Title: Cer with a 25:0 acyl chain

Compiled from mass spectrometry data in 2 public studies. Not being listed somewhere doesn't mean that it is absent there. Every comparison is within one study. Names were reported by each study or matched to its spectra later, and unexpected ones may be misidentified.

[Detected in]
• epididymal adipose tissue (Mus musculus); 1 study
• liver (Mus musculus); 1 study
• skeletal muscle (Mus musculus); 1 study